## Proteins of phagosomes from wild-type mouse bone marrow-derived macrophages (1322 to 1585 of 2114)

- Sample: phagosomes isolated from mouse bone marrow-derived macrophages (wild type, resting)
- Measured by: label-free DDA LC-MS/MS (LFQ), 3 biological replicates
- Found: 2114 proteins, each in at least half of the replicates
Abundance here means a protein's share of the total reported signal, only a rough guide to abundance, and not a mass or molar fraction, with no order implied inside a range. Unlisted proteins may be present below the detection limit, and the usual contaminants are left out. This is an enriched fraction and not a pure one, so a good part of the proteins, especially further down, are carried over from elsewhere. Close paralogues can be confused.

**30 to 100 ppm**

| gene | accession | protein | annotated in |
| --- | --- | --- | --- |
| Ddrgk1 | Q80WW9 | DDRGK domain-containing protein 1 | endoplasmic reticulum |
| Igsf6 | P0C6B7 | Immunoglobulin superfamily member 6 | membrane |
| Larp4 | Q8BWW4 | La-related protein 4 | cytoplasm and stress granule |
| Ppp1r12c | Q3UMT1 | Protein phosphatase 1 regulatory subunit 12C | cytoplasm and cytoskeleton |
| Saraf | Q8R3Q0 | Store-operated calcium entry-associated regulatory factor | endoplasmic reticulum |
| Srp68 | Q8BMA6 | Signal recognition particle subunit SRP68 | cytoplasm and nucleus |

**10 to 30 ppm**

| gene name | accession | name | annotated in |
| --- | --- | --- | --- |
| Abca2 | P41234 | ATP-binding cassette sub-family A member 2 | endosome membrane and lysosome |
| Acadvl | P50544 | Very long-chain specific acyl-CoA dehydrogenase, mitochondrial | mitochondrion |
| Acap2 | Q6ZQK5 | Arf-GAP with coiled-coil, ANK repeat and PH domain-containing protein 2 | endosome membrane and cell membrane |
| Acox1 | Q9R0H0 | Peroxisomal acyl-coenzyme A oxidase 1 | peroxisome |
| Add1 | Q9QYC0 | Alpha-adducin | cytoplasm and cytoskeleton |
| Aebp1 | Q640N1 | Adipocyte enhancer-binding protein 1 | secreted and cytoplasm |
| Afdn | Q9QZQ1 | Afadin | cell junction and adherens junction |
| Ahcy | P50247 | Adenosylhomocysteinase | cytoplasm and melanosome |
| Ak2 | Q9WTP6 | Adenylate kinase 2, mitochondrial | mitochondrion |
| Aldh9a1 | Q9JLJ2 | 4-trimethylaminobutyraldehyde dehydrogenase | cytoplasm and cytosol |
| Ano10 | Q8BH79 | Anoctamin-10 | cell membrane |
| Ap1s2 | Q9DB50 | AP-1 complex subunit sigma-2 | Golgi and cytoplasmic vesicle membrane |
| Apbb1ip | Q8R5A3 | Amyloid beta A4 precursor protein-binding family B member 1-interacting protein | cell membrane and cell projection |
| Aplp2 | Q06335 | Amyloid beta precursor like protein 2 | cell membrane and nucleus |
| Arap1 | Q4LDD4 | Arf-GAP with Rho-GAP domain, ANK repeat and PH domain-containing protein 1 | cytoplasm and Golgi |
| Arhgap22 | Q8BL80 | Rho GTPase-activating protein 22 | cytoplasm and nucleus |
| Armc10 | Q9D0L7 | Armadillo repeat-containing protein 10 | endoplasmic reticulum and mitochondrion |
| Arrb2 | Q91YI4 | Beta-arrestin-2 | cytoplasm and nucleus |
| Arsb | P50429 | Arylsulfatase B | lysosome and cell surface |
| Atp13a3 | Q5XF89 | Polyamine-transporting ATPase 13A3 | recycling endosome membrane and early endosome membrane |
| Atp6ap1 | Q9R1Q9 | V-type proton ATPase subunit S1 | endoplasmic reticulum and cytoplasmic vesicle |
| Atp6v0d2 | Q80SY3 | V-type proton ATPase subunit d 2 |  |
| Atp6v1f | Q9D1K2 | V-type proton ATPase subunit F | cytoplasmic vesicle and secretory vesicle |
| B4galt1 | P15535 | Beta-1,4-galactosyltransferase 1 | Golgi and cell membrane |
| Cast | P51125 | Calpastatin |  |
| Cct5 | P80316 | T-complex protein 1 subunit epsilon | cytoplasm and cytoskeleton |
| Cct7 | P80313 | T-complex protein 1 subunit eta | cytoplasm |
| Cct8 | P42932 | T-complex protein 1 subunit theta | cytoplasm and cytoskeleton |
| Cd109 | Q8R422 | CD109 antigen | cell membrane |
| Cd200r1 | Q9ES57 | Cell surface glycoprotein CD200 receptor 1 | cell membrane |
| Cd244 | Q07763 | Natural killer cell receptor 2B4 | membrane and cell membrane |
| Cd274 | Q9EP73 | Programmed cell death 1 ligand 1 | cell membrane and early endosome membrane |
| Cd300lb | Q3U497 | CMRF35-like molecule 7 | cell membrane |
| Cd300lf | Q6SJQ7 | CMRF35-like molecule 1 | cell membrane |
| Cdc42ep4 | Q9JM96 | Cdc42 effector protein 4 | endomembrane system and cytoplasm |
| Cdca3 | Q99M54 | Cell division cycle-associated protein 3 | cytoplasm and cytosol |
| Cdk4 | P30285 | Cyclin-dependent kinase 4 | cytoplasm and nucleus |
| Cdk5rap3 | Q99LM2 | CDK5 regulatory subunit-associated protein 3 | endoplasmic reticulum and cytoplasm |
| Cep41 | Q99NF3 | Centrosomal protein of 41 kDa | cytoplasm and cytoskeleton |
| Cers2 | Q924Z4 | Ceramide synthase 2 | endoplasmic reticulum |
| Chmp6 | P0C0A3 | Charged multivesicular body protein 6 | endomembrane system and endosome membrane |
| Clcc1 | Q99LI2 | Chloride channel CLIC-like protein 1 | endoplasmic reticulum |
| Clcn3 | P51791 | H(+)/Cl(-) exchange transporter 3 | cytoplasmic vesicle and secretory vesicle membrane |
| Clcn4 | Q61418 | H(+)/Cl(-) exchange transporter 4 | early endosome membrane and late endosome membrane |
| Clic4 | Q9QYB1 | Chloride intracellular channel protein 4 | cytoplasm and cytoskeleton |
| Clptm1l | Q8BXA5 | Lipid scramblase CLPTM1L | endoplasmic reticulum |
| Cmtm6 | Q9CZ69 | CKLF-like MARVEL transmembrane domain-containing protein 6 | cell membrane and early endosome membrane |
| Cnnm4 | Q69ZF7 | Metal transporter CNNM4 | cell membrane |
| Cnot2 | Q8C5L3 | CCR4-NOT transcription complex subunit 2 | cytoplasm and nucleus |
| Cnpy4 | Q8BQ47 | Protein canopy homolog 4 | secreted |
| Col1a2 | Q01149 | Collagen alpha-2(I) chain | secreted and extracellular space |
| Col6a2 | Q02788 | Collagen alpha-2(VI) chain | secreted and extracellular space |
| Commd5 | Q8R395 | COMM domain-containing protein 5 | nucleus and cytoplasm |
| Coro1b | Q9WUM3 | Coronin-1B | cytoplasm and cytoskeleton |
| Cox5a | P12787 | Cytochrome c oxidase subunit 5A, mitochondrial | mitochondrion |
| Cpne2 | P59108 | Copine-2 | cytoplasm and nucleus |
| Cpsf7 | Q8BTV2 | Cleavage and polyadenylation specificity factor subunit 7 | nucleus and cytoplasm |
| Creld2 | Q9CYA0 | Protein disulfide isomerase Creld2 | endoplasmic reticulum |
| Csk | P41241 | Tyrosine-protein kinase CSK | cytoplasm and cell membrane |
| Csnk1g3 | Q8C4X2 | Casein kinase I isoform gamma-3 | cytoplasm |
| Cyp20a1 | Q8BKE6 | Cytochrome P450 20A1 | membrane |
| Dbnl | Q62418 | Drebrin-like protein | cytoplasm and cytoskeleton |
| Decr1 | Q9CQ62 | 2,4-dienoyl-CoA reductase [(3E)-enoyl-CoA-producing], mitochondrial | mitochondrion |
| Dlat | Q8BMF4 | Dihydrolipoyllysine-residue acetyltransferase component of pyruvate dehydrogenase complex, mitochondrial | mitochondrion |
| Dnmt1 | P13864 | DNA (cytosine-5)-methyltransferase 1 | nucleus and cytoplasm |
| Dpm1 | O70152 | Dolichol-phosphate mannosyltransferase subunit 1 | endoplasmic reticulum |
| Dync1i2 | O88487 | Cytoplasmic dynein 1 intermediate chain 2 | cytoplasm and cytoskeleton |
| Eci2 | Q9WUR2 | Enoyl-CoA delta isomerase 2 | mitochondrion and peroxisome |
| Edc4 | Q3UJB9 | Enhancer of mRNA-decapping protein 4 | cytoplasm and p-body |
| Efemp1 | Q8BPB5 | EGF-containing fibulin-like extracellular matrix protein 1 | secreted and extracellular space |
| Eif2s1 | Q6ZWX6 | Eukaryotic translation initiation factor 2 subunit 1 | cytoplasm and stress granule |
| Elavl1 | P70372 | ELAV-like protein 1 | cytoplasm and nucleus |
| Elmo2 | Q8BHL5 | Engulfment and cell motility protein 2 | cytoplasm and cytosol |
| Eprs1 | Q8CGC7 | Bifunctional glutamate/proline--tRNA ligase | cytoplasm and cytosol |
| Eps15 | P42567 | Epidermal growth factor receptor substrate 15 | cytoplasm and cell membrane |
| Ethe1 | Q9DCM0 | Persulfide dioxygenase ETHE1, mitochondrial | cytoplasm and nucleus |
| Exoc4 | O35382 | Exocyst complex component 4 | midbody and midbody ring |
| Fam234b | Q8BYI8 | Protein FAM234B | membrane and Golgi |
| Fam50a | Q9WV03 | Protein FAM50A | nucleus |
| Fam98a | Q3TJZ6 | Protein FAM98A |  |
| Far1 | Q922J9 | Fatty acyl-CoA reductase 1 | peroxisome |
| Flcn | Q8QZS3 | Folliculin | lysosome and cytoplasm |
| Fli1 | P26323 | Friend leukemia integration 1 transcription factor | nucleus |
| Gabarapl2 | P60521 | Gamma-aminobutyric acid receptor-associated protein-like 2 | cytoplasmic vesicle and autophagosome |
| Gak | Q99KY4 | Cyclin-G-associated kinase | cytoplasm and perinuclear region |
| Gde1 | Q9JL56 | Glycerophosphodiester phosphodiesterase 1 | cell membrane and cytoplasmic vesicle membrane |
| Gfer | P56213 | FAD-linked sulfhydryl oxidase ALR | mitochondrion |
| Ggh | Q9Z0L8 | Gamma-glutamyl hydrolase | secreted and extracellular space |
| Ggt5 | Q9Z2A9 | Glutathione hydrolase 5 proenzyme | membrane |
| Gmip | Q6PGG2 | GEM-interacting protein |  |
| Gnpnat1 | Q9JK38 | Glucosamine 6-phosphate N-acetyltransferase | Golgi and endosome membrane |
| Golga5 | Q9QYE6 | Golgin subfamily A member 5 | Golgi |
| Golt1b | Q9CR60 | Vesicle transport protein GOT1B | Golgi |
| Gpi | P06745 | Glucose-6-phosphate isomerase | cytoplasm and secreted |
| Gstt3 | Q99L20 | Glutathione S-transferase theta-3 | cytoplasm |
| Hint1 | P70349 | Adenosine 5'-monophosphoramidase HINT1 | cytoplasm and nucleus |
| Hm13 | Q9D8V0 | Signal peptide peptidase | endoplasmic reticulum and membrane |
| Hmgcl | P38060 | Hydroxymethylglutaryl-CoA lyase, mitochondrial | mitochondrion and peroxisome |
| Hmgcr | Q01237 | 3-hydroxy-3-methylglutaryl-coenzyme A reductase | endoplasmic reticulum and peroxisome |
| Hnrnpf | Q9Z2X1 | Heterogeneous nuclear ribonucleoprotein F | nucleus and nucleoplasm |
| Hnrnpll | Q921F4 | Heterogeneous nuclear ribonucleoprotein L-like |  |
| Idh1 | O88844 | Isocitrate dehydrogenase [NADP] cytoplasmic | cytoplasm and cytosol |
| Idh3a | Q9D6R2 | Isocitrate dehydrogenase [NAD] subunit alpha, mitochondrial | mitochondrion |
| Igfbp6 | P47880 | Insulin-like growth factor-binding protein 6 | secreted |
| Il10rb | Q61190 | Interleukin-10 receptor subunit beta | membrane |
| Inppl1 | Q6P549 | Phosphatidylinositol 3,4,5-trisphosphate 5-phosphatase 2 | cytoplasm and cytosol |
| Insr | P15208 | Insulin receptor | cell membrane and recycling endosome membrane |
| Katnal2/Afg2a | Q9D3R6 | Katanin p60 ATPase-containing subunit A-like 2 | cytoplasm and cytoskeleton |
| Kctd12 | Q6WVG3 | BTB/POZ domain-containing protein KCTD12 | presynaptic cell membrane and postsynaptic cell membrane |
| Lamtor4 | Q8CF66 | Ragulator complex protein LAMTOR4 | lysosome |
| Lap3 | Q9CPY7 | Cytosol aminopeptidase | cytoplasm |
| Larp4b | Q6A0A2 | La-related protein 4B | cytoplasm and cytosol |
| Lhfpl2 | Q8BGA2 | LHFPL tetraspan subfamily member 2 protein | membrane |
| Lima1 | Q9ERG0 | LIM domain and actin-binding protein 1 | cytoplasm and cell junction |
| Lims1 | Q99JW4 | LIM and senescent cell antigen-like-containing domain protein 1 | cell junction and focal adhesion |
| Lrch4 | Q921G6 | Leucine-rich repeat and calponin homology domain-containing protein 4 | cell membrane |
| Lrp8 | Q924X6 | Low-density lipoprotein receptor-related protein 8 | cell membrane and secreted |
| Lrrc57 | Q9D1G5 | Leucine-rich repeat-containing protein 57 | membrane |
| Lypla2 | Q9WTL7 | Acyl-protein thioesterase 2 | cytoplasm |
| Map1lc3b | Q9CQV6 | Microtubule-associated protein 1 light chain 3 beta | cytoplasmic vesicle and autophagosome membrane |
| Map2k1 | P31938 | Dual specificity mitogen-activated protein kinase kinase 1 | cytoplasm and cytoskeleton |
| Mcl1 | P97287 | Induced myeloid leukemia cell differentiation protein Mcl-1 homolog | membrane and cytoplasm |
| Mesd | Q9ERE7 | LRP chaperone MESD | endoplasmic reticulum |
| Mfsd6 | Q8CBH5 | Major facilitator superfamily domain-containing protein 6 | membrane |
| Mrpl12 | Q9DB15 | Large ribosomal subunit protein bL12m | mitochondrion |
| Mtarc2 | Q922Q1 | Mitochondrial amidoxime reducing component 2 | mitochondrion and peroxisome |
| Mtss1 | Q8R1S4 | Protein MTSS 1 | cytoplasm and cytoskeleton |
| Mvb12b | Q6KAU4 | Multivesicular body subunit 12B | endosome and late endosome membrane |
| Nap1l1 | P28656 | Nucleosome assembly protein 1-like 1 | nucleus and cytoplasm |
| Ncf2 | O70145 | Neutrophil cytosol factor 2 | cytoplasm |
| Ndc1 | Q8VCB1 | Nucleoporin NDC1 | nucleus and nuclear pore complex |
| Ndrg1 | Q62433 | Protein NDRG1 | cytoplasm and cytosol |
| Ndufs1 | Q91VD9 | NADH-ubiquinone oxidoreductase 75 kDa subunit, mitochondrial | mitochondrion |
| Nedd8 | P29595 | Ubiquitin-like protein NEDD8 | nucleus |
| Nfam1 | Q8R4V1 | NFAT activation molecule 1 | cell membrane |
| Niban1 | Q3UW53 | Protein Niban 1 | cytoplasm and membrane |
| Niban2 | Q8R1F1 | Protein Niban 2 | cytoplasm and cytosol |
| Nsdhl | Q9R1J0 | Sterol-4-alpha-carboxylate 3-dehydrogenase, decarboxylating | endoplasmic reticulum and lipid droplet |
| Nubp2 | Q9R061 | Cytosolic Fe-S cluster assembly factor NUBP2 | nucleus and cytoplasm |
| Nufip2 | Q5F2E7 | FMR1-interacting protein NUFIP2 | nucleus and cytoplasm |
| Ociad1 | Q9CRD0 | OCIA domain-containing protein 1 | endosome |
| Ophn1 | Q99J31 | Oligophrenin-1 | postsynapse and presynapse |
| Osbp | Q3B7Z2 | Oxysterol-binding protein 1 | cytoplasm and cytosol |
| P4ha1 | Q60715 | Prolyl 4-hydroxylase subunit alpha-1 | endoplasmic reticulum |
| Pacsin2 | Q9WVE8 | Protein kinase C and casein kinase substrate in neurons protein 2 | cytoplasm and cytoskeleton |
| Pald1 | P70261 | Paladin | cytoplasm and cytosol |
| Panx1 | Q9JIP4 | Pannexin-1 | cell membrane and endoplasmic reticulum |
| Pcyox1l | Q8C7K6 | Prenylcysteine oxidase 1-like | secreted |
| Pdap1 | Q3UHX2 | 28 kDa heat- and acid-stable phosphoprotein |  |
| Pex14 | Q9R0A0 | Peroxisomal membrane protein PEX14 | peroxisome |
| Phf5a | P83870 | PHD finger-like domain-containing protein 5A | nucleus |
| Pigs | Q6PD26 | GPI-anchor transamidase component PIGS | endoplasmic reticulum |
| Pik3c3 | Q6PF93 | Phosphatidylinositol 3-kinase catalytic subunit type 3 | midbody and late endosome |
| Pik3r4 | Q8VD65 | Phosphoinositide 3-kinase regulatory subunit 4 | late endosome and cytoplasmic vesicle |
| Pitrm1 | Q8K411 | Presequence protease, mitochondrial | mitochondrion |
| Plbd2 | Q3TCN2 | Putative phospholipase B-like 2 | lysosome |
| Ppp1cc | P63087 | Serine/threonine-protein phosphatase PP1-gamma catalytic subunit | cytoplasm and nucleus |
| Prdx6 | O08709 | Peroxiredoxin-6 | cytoplasm and lysosome |
| Prkar1a | Q9DBC7 | cAMP-dependent protein kinase type I-alpha regulatory subunit | cell membrane |
| Psmb4 | P99026 | Proteasome subunit beta type-4 | cytoplasm and nucleus |
| Ptk2b | Q9QVP9 | Protein-tyrosine kinase 2-beta | cytoplasm and perinuclear region |
| Q3TQI7 | Q3TQI7 | Splicing factor C9orf78 homolog | nucleus and chromosome |
| Q3UE31 | Q3UE31 | Uncharacterized protein KIAA0930 homolog |  |
| Rab3il1 | Q8VDV3 | Guanine nucleotide exchange factor for Rab-3A |  |
| Rab43 | Q8CG50 | Ras-related protein Rab-43 | cytoplasmic vesicle and phagosome |
| Rae1 | Q8C570 | mRNA export factor | cytoplasm and nucleus |
| Raet1d/Raet1b/Raet1a | Q9JI58 | Retinoic acid early-inducible protein 1-delta | cell membrane |
| Rbm27 | Q5SFM8 | RNA-binding protein 27 | cytoplasm and nucleus |
| Rbm39 | Q8VH51 | RNA-binding protein 39 | nucleus |
| Rbm47 | Q91WT8 | RNA-binding protein 47 | nucleus and cytoplasm |
| Rbp4 | Q00724 | Retinol-binding protein 4 | secreted |
| Rbsn | Q80Y56 | Rabenosyn-5 | cell membrane and early endosome membrane |
| Rdx | P26043 | Radixin | cell membrane and cytoplasm |
| Rell1 | Q8K2J7 | RELT-like protein 1 | cell membrane |
| Rhbdf2 | Q80WQ6 | Inactive rhomboid protein 2 | endoplasmic reticulum |
| Rnaset2b/Rnaset2a | C0HKG6 | Ribonuclease T2-B | secreted and lysosome |
| Rnh1 | Q91VI7 | Ribonuclease inhibitor | cytoplasm and nucleus |
| Rnmt | Q9D0L8 | mRNA cap guanine-N(7) methyltransferase | nucleus |
| Rpl7 | P14148 | Large ribosomal subunit protein uL30 | cytoplasm |
| Rprd2 | Q6NXI6 | Regulation of nuclear pre-mRNA domain-containing protein 2 |  |
| Rps11 | P62281 | Small ribosomal subunit protein uS17 | cytoplasm and nucleus |
| Rps13 | P62301 | Small ribosomal subunit protein uS15 | cytoplasm and nucleus |
| Rps6 | P62754 | Small ribosomal subunit protein eS6 | cytoplasm and nucleus |
| Rsu1 | Q01730 | Ras suppressor protein 1 |  |
| S100a6 | P14069 | Protein S100-A6 | nucleus and cytoplasm |
| Sap130 | Q8BIH0 | Histone deacetylase complex subunit SAP130 | nucleus |
| Scrib | Q80U72 | Protein scribble homolog | cell membrane and cell junction |
| Sec31a | Q3UPL0 | Protein transport protein Sec31A | cytoplasm and cytoplasmic vesicle |
| Sec61g | P60060 | Protein transport protein Sec61 subunit gamma | endoplasmic reticulum |
| Sec62 | Q8BU14 | Translocation protein SEC62 | endoplasmic reticulum |
| Selenos | Q9BCZ4 | Selenoprotein S | endoplasmic reticulum and cytoplasm |
| Serf2/Serf1 | P84102 | Small EDRK-rich factor 2 |  |
| Sf3a1 | Q8K4Z5 | Splicing factor 3A subunit 1 | nucleus |
| Sh3glb1 | Q9JK48 | Endophilin-B1 | cytoplasm and Golgi |
| Sh3kbp1 | Q8R550 | SH3 domain-containing kinase-binding protein 1 | cytoplasm and cytoskeleton |
| Shc1 | P98083 | SHC-transforming protein 1 | cytoplasm and cell junction |
| Sigmar1 | O55242 | Sigma non-opioid intracellular receptor 1 | nucleus and cytoplasmic vesicle |
| Sipa1 | P46062 | Signal-induced proliferation-associated protein 1 | nucleus and cytoplasm |
| Slamf7 | Q8BHK6 | SLAM family member 7 | membrane |
| Slc11a2 | P49282 | Natural resistance-associated macrophage protein 2 | Golgi and early endosome membrane |
| Slc15a3 | Q8BPX9 | Solute carrier family 15 member 3 | lysosome and endosome membrane |
| Slc16a7 | O70451 | Monocarboxylate transporter 2 | cell membrane and cytoplasm |
| Slc25a1 | Q8JZU2 | Tricarboxylate transport protein, mitochondrial | mitochondrion |
| Slc25a12 | Q8BH59 | Electrogenic aspartate/glutamate antiporter SLC25A12, mitochondrial | mitochondrion |
| Slc26a11 | Q80ZD3 | Sodium-independent sulfate anion transporter | cell membrane and lysosome |
| Slc7a6 | Q8BGK6 | Y+L amino acid transporter 2 | cell membrane |
| Slc9a1 | Q61165 | Sodium/hydrogen exchanger 1 | cell membrane and basolateral cell membrane |
| Slk | O54988 | STE20-like serine/threonine-protein kinase | cytoplasm |
| Snrpb/Snrpn | P27048 | Small nuclear ribonucleoprotein-associated protein B | cytoplasm and cytosol |
| Snrpc | Q62241 | U1 small nuclear ribonucleoprotein C | nucleus |
| Snrpd2 | P62317 | Small nuclear ribonucleoprotein Sm D2 | cytoplasm and cytosol |
| Sntb2 | Q61235 | Beta-2-syntrophin | membrane and cytoplasmic vesicle |
| Snx9 | Q91VH2 | Sorting nexin-9 | cytoplasmic vesicle membrane and cell membrane |
| Sowahc | Q8C0J6 | Ankyrin repeat domain-containing protein SOWAHC |  |
| Spast | Q9QYY8 | Spastin | membrane and endoplasmic reticulum |
| Spn | P15702 | Leukosialin | membrane and cell projection |
| Sqle | P52019 | Squalene monooxygenase | microsome membrane and endoplasmic reticulum |
| Srgap2 | Q91Z67 | SLIT-ROBO Rho GTPase-activating protein 2 | cell membrane and cell projection |
| Srsf5 | O35326 | Serine/arginine-rich splicing factor 5 | nucleus |
| Srsf6 | Q3TWW8 | Serine/arginine-rich splicing factor 6 | nucleus |
| Srsf7 | Q8BL97 | Serine/arginine-rich splicing factor 7 | nucleus and cytoplasm |
| Stambpl1 | Q76N33 | AMSH-like protease |  |
| Stard3 | Q61542 | StAR-related lipid transfer protein 3 | late endosome membrane |
| Sting1 | Q3TBT3 | Stimulator of interferon genes protein | endoplasmic reticulum and cytoplasm |
| Stoml2 | Q99JB2 | Stomatin-like protein 2, mitochondrial | cell membrane and mitochondrion |
| Stx16 | Q8BVI5 | Syntaxin-16 | Golgi |
| Sumf1 | Q8R0F3 | Formylglycine-generating enzyme | endoplasmic reticulum |
| Syne2 | Q6ZWQ0 | Nesprin-2 | nucleus and sarcoplasmic reticulum membrane |
| Syngr2 | O55101 | Synaptogyrin-2 | cytoplasmic vesicle membrane and cytoplasmic vesicle |
| Tbc1d22a | Q8R5A6 | TBC1 domain family member 22A |  |
| Tecr | Q9CY27 | Very-long-chain enoyl-CoA reductase | endoplasmic reticulum |
| Tgfbr1 | Q64729 | TGF-beta receptor type-1 | cell membrane and cell junction |
| Tm9sf3 | Q9ET30 | Transmembrane 9 superfamily member 3 | membrane |
| Tma7 | Q8K003 | Translation machinery-associated protein 7 |  |
| Tmed3 | Q78IS1 | Transmembrane emp24 domain-containing protein 3 | endoplasmic reticulum and Golgi |
| Tmx2 | Q9D710 | Thioredoxin-related transmembrane protein 2 | endoplasmic reticulum and mitochondrion |
| Tomm40 | Q9QYA2 | Mitochondrial import receptor subunit TOM40 homolog | mitochondrion |
| Tor1aip2 | Q8BYU6 | Torsin-1A-interacting protein 2 | endoplasmic reticulum and nucleus |
| Trappc1 | Q5NCF2 | Trafficking protein particle complex subunit 1 | Golgi and endoplasmic reticulum |
| Trappc14 | Q3UTZ3 | Trafficking protein particle complex subunit 14 | cytoplasm and cytoskeleton |
| Trappc6b | Q9D289 | Trafficking protein particle complex subunit 6B | Golgi and endoplasmic reticulum |
| Tspan31 | Q9CQ88 | Tetraspanin-31 | membrane |
| Twf1 | Q91YR1 | Twinfilin-1 | cytoplasm and cytoskeleton |
| Txn | P10639 | Thioredoxin | nucleus and cytoplasm |
| U2af2 | P26369 | Splicing factor U2AF 65 kDa subunit | nucleus |
| Ufd1 | P70362 | Ubiquitin recognition factor in ER-associated degradation protein 1 | nucleus and cytoplasm |
| Ufsp2 | Q99K23 | Ufm1-specific protease 2 | endoplasmic reticulum and cytoplasm |
| Usp5 | P56399 | Ubiquitin carboxyl-terminal hydrolase 5 | cytoplasm and stress granule |
| Vmp1 | Q99KU0 | Vacuole membrane protein 1 | endoplasmic reticulum and cell membrane |
| Vps37b | Q8R0J7 | Vacuolar protein sorting-associated protein 37B | late endosome membrane |
| Vrk1 | Q80X41 | Serine/threonine-protein kinase VRK1 | nucleus and cytoplasm |
| Wbp11 | Q923D5 | WW domain-binding protein 11 | nucleus and cytoplasm |
| Wwp2 | Q9DBH0 | NEDD4-like E3 ubiquitin-protein ligase WWP2 | nucleus |
| Ykt6 | Q9CQW1 | Synaptobrevin homolog YKT6 | cytoplasm and cytosol |
| Ylpm1 | Q9R0I7 | YLP motif-containing protein 1 | nucleus |
| Ywhaq | P68254 | 14-3-3 protein theta | cytoplasm |
| Znf706 | Q9D115 | Zinc finger protein 706 | cytoplasm and nucleus |
| Znrf2 | Q71FD5 | E3 ubiquitin-protein ligase ZNRF2 | endosome membrane and lysosome |